**ADAM metallopeptidase with thrombospondin type 1 motif 5 (ADAMTS5), Equus caballus [A0A5F5PZN1]**

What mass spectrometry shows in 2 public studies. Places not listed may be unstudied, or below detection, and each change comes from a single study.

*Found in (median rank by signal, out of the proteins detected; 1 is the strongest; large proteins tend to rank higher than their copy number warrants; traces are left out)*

- articular cartilage; no. 1100 of 3000 (1 study)
- myofibroblasts; no. 1300 of 3200 (1 study)

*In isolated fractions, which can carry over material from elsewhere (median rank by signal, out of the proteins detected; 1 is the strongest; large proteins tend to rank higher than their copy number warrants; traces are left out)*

- co-culture, culture medium; no. 98 of 600 (1 study)
- myofibroblasts, culture medium; no. 150 of 610 (1 study)